rpl3, Rpl3-prov protein in Xenopus laevis

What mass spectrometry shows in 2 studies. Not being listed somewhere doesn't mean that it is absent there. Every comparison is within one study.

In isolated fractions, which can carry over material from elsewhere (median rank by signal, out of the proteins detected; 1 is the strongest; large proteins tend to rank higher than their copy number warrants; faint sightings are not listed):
egg extract, chromatin — rank 110 of 500 (1 study)

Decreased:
UV-C irradiated DNA vs untreated DNA — sperm chromatin re-isolated from Xenopus laevis egg extract — 1.8x (n=4)
Polk depletion vs mock depletion, on UV-C treated sperm chromatin — chromatin-bound proteins from sperm chromatin incubated in Xenopus laevis egg extract — 5.2x (n=4)

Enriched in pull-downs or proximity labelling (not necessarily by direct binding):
SCAI-N antibody pull-down vs control IgG — antibody pull-downs from Xenopus laevis egg extract — 3.2x (n=4)